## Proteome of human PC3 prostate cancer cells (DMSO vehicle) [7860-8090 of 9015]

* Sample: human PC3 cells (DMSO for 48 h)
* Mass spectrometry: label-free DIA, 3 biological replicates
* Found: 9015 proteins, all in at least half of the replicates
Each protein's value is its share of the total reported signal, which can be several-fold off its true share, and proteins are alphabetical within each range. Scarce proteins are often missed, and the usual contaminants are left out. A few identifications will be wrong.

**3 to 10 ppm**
gene,protein name
AASS,"Alpha-aminoadipic semialdehyde synthase, mitochondrial"
ABHD17A,Alpha/beta hydrolase domain-containing protein 17A
ABITRAM,Protein Abitram
ACAP3,"Arf-GAP with coiled-coil, ANK repeat and PH domain-containing protein 3"
ACTR3B,Actin-related protein 3B
ALAS1,"5-aminolevulinate synthase, non-specific, mitochondrial"
ANAPC13,Anaphase-promoting complex subunit 13
ARL6IP6,ADP-ribosylation factor-like protein 6-interacting protein 6
ASB8,Ankyrin repeat and SOCS box protein 8
AURKAIP1,Small ribosomal subunit protein mS38
BANK1,B-cell scaffold protein with ankyrin repeats
BCDIN3D,RNA 5'-monophosphate methyltransferase
BCL6,B-cell lymphoma 6 protein
BCLAF3,BCLAF1 and THRAP3 family member 3
BHLHE40,Class E basic helix-loop-helix protein 40
BICC1,Protein bicaudal C homolog 1
BICRA,BRD4-interacting chromatin-remodeling complex-associated protein
BMP1,Bone morphogenetic protein 1
BRCA2,Breast cancer type 2 susceptibility protein
BRF2,Transcription factor IIIB 50 kDa subunit
BRSK1,Serine/threonine-protein kinase BRSK1
C18orf21,UPF0711 protein C18orf21
CAMK1D,Calcium/calmodulin-dependent protein kinase type 1D
CAPN15,Calpain-15
CCDC14,Coiled-coil domain-containing protein 14
CCDC15,Coiled-coil domain-containing protein 15
CCDC92,Coiled-coil domain-containing protein 92
CDC42SE1,CDC42 small effector protein 1
CDCA7,Cell division cycle-associated protein 7
CDKN2B,Cyclin-dependent kinase 4 inhibitor B
CENPT,Centromere protein T
CEP104,Centrosomal protein of 104 kDa
CEP70,Centrosomal protein of 70 kDa
CERS5,Ceramide synthase 5
CHST12,Carbohydrate sulfotransferase 12
CHSY3,Chondroitin sulfate synthase 3
CLASP1,CLIP-associating protein 1
COL5A2,Collagen alpha-2(V) chain
COMMD8,COMM domain-containing protein 8
CROCC,Rootletin
DCP1B,mRNA-decapping enzyme 1B
DEF8,Differentially expressed in FDCP 8 homolog
DHRS2,"Dehydrogenase/reductase SDR family member 2, mitochondrial"
DIXDC1,Dixin
DMWD,Dystrophia myotonica WD repeat-containing protein
DNAJB14,DnaJ homolog subfamily B member 14
DNMT3B,DNA (cytosine-5)-methyltransferase 3B
DOP1A,Protein DOP1A
DPP8,Dipeptidyl peptidase 8
DTX2,Probable E3 ubiquitin-protein ligase DTX2
DUSP14,Dual specificity protein phosphatase 14
DUSP9,Dual specificity protein phosphatase 9
DZIP3,E3 ubiquitin-protein ligase DZIP3
E2F3,Transcription factor E2F3
E2F8,Transcription factor E2F8
EFR3B,Protein EFR3 homolog B
ELOF1,Transcription elongation factor 1 homolog
ENTPD7,Ectonucleoside triphosphate diphosphohydrolase 7
ETV5,ETS translocation variant 5
EURL,Protein EURL homolog
FAAP24,Fanconi anemia core complex-associated protein 24
FANCL,E3 ubiquitin-protein ligase FANCL
FBXL8,F-box/LRR-repeat protein 8
FCHSD2,F-BAR and double SH3 domains protein 2
FKBPL,FK506-binding protein-like
FLI1,Friend leukemia integration 1 transcription factor
FLT1,Vascular endothelial growth factor receptor 1
FOXO1,Forkhead box protein O1
GANC,Neutral alpha-glucosidase C
GATA6,Transcription factor GATA-6
GBP1,Guanylate-binding protein 1
GINM1,Glycoprotein integral membrane protein 1
GMCL1,Germ cell-less protein-like 1
GPBP1,Vasculin
GTF3C6,General transcription factor 3C polypeptide 6
HEMK1,MTRF1L release factor glutamine methyltransferase
HEPHL1,Ferroxidase HEPHL1
HERPUD1,Homocysteine-responsive endoplasmic reticulum-resident ubiquitin-like domain member 1 protein
HEXD,Hexosaminidase D
IDS,Iduronate 2-sulfatase
IFI44L,Interferon-induced protein 44-like
IGFBP6,Insulin-like growth factor-binding protein 6
IL18R1,Interleukin-18 receptor 1
ING5,Inhibitor of growth protein 5
IQCJ-SCHIP1,IQCJ-SCHIP1 readthrough transcript protein
IRF2,Interferon regulatory factor 2
IRF5,Interferon regulatory factor 5
IRF7,Interferon regulatory factor 7
ITGB1BP1,Integrin beta-1-binding protein 1
ITGB3BP,Centromere protein R
KCTD1,Potassium channel tetramerization domain containing 1
KCTD10,BTB/POZ domain-containing adapter for CUL3-mediated RhoA degradation protein 3
KCTD2,BTB/POZ domain-containing protein KCTD2
KIF3C,Kinesin-like protein KIF3C
KLF16,Krueppel-like factor 16
KLHL21,Kelch-like protein 21
KLHL36,Kelch-like protein 36
KLHL4,Kelch-like protein 4
KLHL8,Kelch-like protein 8
LDOC1,Protein LDOC1
LMBR1,Limb region 1 protein homolog
LOXL4,Lysyl oxidase homolog 4
LRMDA,Leucine-rich melanocyte differentiation-associated protein
MBTD1,MBT domain-containing protein 1
MCTP1,Multiple C2 and transmembrane domain-containing protein 1
MEGF9,Multiple epidermal growth factor-like domains protein 9
MEX3C,RNA-binding E3 ubiquitin-protein ligase MEX3C
MITD1,MIT domain-containing protein 1
MLXIP,MLX-interacting protein
MOSPD1,Motile sperm domain-containing protein 1
MOSPD3,Motile sperm domain-containing protein 3
MPND,MPN domain-containing protein
MPPE1,Metallophosphoesterase 1
MRNIP,MRN complex-interacting protein
MTF1,Metal regulatory transcription factor 1
MYC,Myc proto-oncogene protein
N4BP2L2,NEDD4-binding protein 2-like 2
NAP1L3,Nucleosome assembly protein 1-like 3
NBR1,Next to BRCA1 gene 1 protein
NDUFA1,NADH dehydrogenase [ubiquinone] 1 alpha subcomplex subunit 1
NFATC3,"Nuclear factor of activated T-cells, cytoplasmic 3"
NIPA2,Magnesium transporter NIPA2
NLGN2,Neuroligin-2
NSUN3,"tRNA (cytosine(34)-C(5))-methyltransferase, mitochondrial"
NTNG1,Netrin-G1
OFD1,Centriole and centriolar satellite protein OFD1
OGFRL1,Opioid growth factor receptor-like protein 1
OMA1,"Metalloendopeptidase OMA1, mitochondrial"
OTUB2,Ubiquitin thioesterase OTUB2
PABIR2,PABIR family member 2
PCDHB2,Protocadherin beta-2
PCGF1,Polycomb group RING finger protein 1
PDE3B,"cGMP-inhibited 3',5'-cyclic phosphodiesterase 3B"
PER3,Period circadian protein homolog 3
PIBF1,Progesterone-induced-blocking factor 1
PIGL,N-acetylglucosaminyl-phosphatidylinositol de-N-acetylase
PKMYT1,Membrane-associated tyrosine- and threonine-specific cdc2-inhibitory kinase
PLEKHG2,Pleckstrin homology domain-containing family G member 2
PLEKHJ1,Pleckstrin homology domain-containing family J member 1
PPFIA3,Liprin-alpha-3
PPP1R13B,Apoptosis-stimulating of p53 protein 1
PPP1R35,Protein phosphatase 1 regulatory subunit 35
PRELID3B,PRELI domain containing protein 3B
PROS1,Vitamin K-dependent protein S
PTPRG,Receptor-type tyrosine-protein phosphatase gamma
RAD54L,DNA repair and recombination protein RAD54-like
RARA,Retinoic acid receptor alpha
RASSF3,Ras association domain-containing protein 3
RELB,Transcription factor RelB
RFWD3,E3 ubiquitin-protein ligase RFWD3
RGL3,Ral guanine nucleotide dissociation stimulator-like 3
RHBDD1,Rhomboid-related protein 4
RHBDD3,Rhomboid domain-containing protein 3
RIMKLA,N-acetylaspartylglutamate synthase A
RMI1,RecQ-mediated genome instability protein 1
RNF10,E3 ubiquitin-protein ligase RNF10
RNF216,E3 ubiquitin-protein ligase RNF216
RP9,Retinitis pigmentosa 9 protein
RWDD3,RWD domain-containing protein 3
RYK,Tyrosine-protein kinase RYK
S1PR3,Sphingosine 1-phosphate receptor 3
SALL2,Sal-like protein 2
SAMD12,Sterile alpha motif domain-containing protein 12
SDCCAG8,Serologically defined colon cancer antigen 8
SERPINB2,Plasminogen activator inhibitor 2
SERPINE1,Plasminogen activator inhibitor 1
SGTB,Small glutamine-rich tetratricopeptide repeat-containing protein beta
SH3BP2,SH3 domain-binding protein 2
SH3GL2,Endophilin-A1
SIM2,Single-minded homolog 2
SIMC1,SUMO-interacting motif-containing protein 1
SLC1A1,Excitatory amino acid transporter 3
SLC38A10,Solute carrier family 38 member 10
SLC45A4,Solute carrier family 45 member 4
SLC4A8,Electroneutral sodium bicarbonate exchanger 1
SLC6A8,Sodium- and chloride-dependent creatine transporter 1
SLC7A6,Y+L amino acid transporter 2
SLFN13,Schlafen family member 13
SMPDL3A,Cyclic GMP-AMP phosphodiesterase SMPDL3A
SNAPC2,snRNA-activating protein complex subunit 2
SNX25,Sorting nexin-25
SORCS2,VPS10 domain-containing receptor SorCS2
SPATA2,Spermatogenesis-associated protein 2
STK35,Serine/threonine-protein kinase 35
STRADA,STE20-related kinase adapter protein alpha
SYT7,Synaptotagmin-7
TAF1B,TATA box-binding protein-associated factor RNA polymerase I subunit B
TBC1D9,TBC1 domain family member 9
TCEA2,Transcription elongation factor A protein 2
TCHP,Trichoplein keratin filament-binding protein
TECTA,Alpha-tectorin
TEDC2,Tubulin epsilon and delta complex protein 2
TEP1,Telomerase protein component 1
TFF1,Trefoil factor 1
TFPI2,Tissue factor pathway inhibitor 2
THAP4,Peroxynitrite isomerase THAP4
THUMPD2,U6 snRNA (guanine-N(2))-methyltransferase THUMPD2
TMC4,Voltage-gated chloride channel TMC4
TMEM184A,Transmembrane protein 184A
TMEM268,Transmembrane protein 268
TMEM62,Transmembrane protein 62
TMEM87B,Transmembrane protein 87B
TNFAIP1,BTB/POZ domain-containing adapter for CUL3-mediated RhoA degradation protein 2
TP53I11,Tumor protein p53-inducible protein 11
TPGS1,Tubulin polyglutamylase complex subunit 1
TPST1,Protein-tyrosine sulfotransferase 1
TRDMT1,tRNA (cytosine(38)-C(5))-methyltransferase
TRIB3,Tribbles homolog 3
TRIM44,Tripartite motif-containing protein 44
TRMT12,tRNA wybutosine-synthesizing protein 2 homolog
TTC33,Tetratricopeptide repeat protein 33
TUBD1,Tubulin delta chain
UBE2Q2,Ubiquitin-conjugating enzyme E2 Q2
UBXN8,UBX domain-containing protein 8
UHMK1,Serine/threonine-protein kinase Kist
ULK3,Serine/threonine-protein kinase ULK3
USP53,Ubiquitin carboxyl-terminal hydrolase 53
USP6NL,USP6 N-terminal-like protein
VAMP4,Vesicle-associated membrane protein 4
WWC1,Protein KIBRA
ZC3H3,Zinc finger CCCH domain-containing protein 3
ZFP1,Zinc finger protein 1 homolog
ZMYM6,Zinc finger MYM-type protein 6
ZNF146,Zinc finger protein OZF
ZNF189,Zinc finger protein 189
ZNF317,Zinc finger protein 317
ZNF48,Zinc finger protein 48
ZNF652,Zinc finger protein 652
ZNF709,Zinc finger protein 709
ZNF813,Zinc finger protein 813
ZSWIM9,Uncharacterized protein ZSWIM9